**Nucleolar and spindle-associated protein 1 (NUSAP1), Gallus gallus**

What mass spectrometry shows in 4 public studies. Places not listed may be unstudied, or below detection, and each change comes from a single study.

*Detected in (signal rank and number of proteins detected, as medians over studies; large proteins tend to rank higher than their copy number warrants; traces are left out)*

• bursa of Fabricius (Gallus gallus with Reticuloendotheliosis virus) — #680 of 5600 (1 study)
• DT40 cells — #940 of 5100 (2 studies, 920 to 960)
• midbrain — #3400 of 5800 (1 study)

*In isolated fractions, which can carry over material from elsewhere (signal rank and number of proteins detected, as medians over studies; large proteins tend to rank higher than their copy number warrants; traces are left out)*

• DT40 cells, chromatin — #200 of 4200 (1 study)